XP_020939989.1 (heterogeneous nuclear ribonucleoprotein H isoform X7) in Sus scrofa

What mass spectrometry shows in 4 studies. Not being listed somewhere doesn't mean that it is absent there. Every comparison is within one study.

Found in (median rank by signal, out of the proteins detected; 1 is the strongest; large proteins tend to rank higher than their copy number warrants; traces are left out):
* muscle satellite cells: no. 230 of 2700 (1 study)
* mandibular alveolar bone: no. 180 of 400 (1 study)
* skeletal muscle: no. 430 of 1800 (2 studies, 340 to 510)
* maxillary alveolar bone: no. 230 of 430 (1 study)
* triceps brachii muscle: no. 590 of 950 (1 study)

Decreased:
* satellite cells isolated from skeletal muscle of 3-day-old pigs and expanded in culture | differentiated vs proliferating, DMD | 1.5-fold (n=4)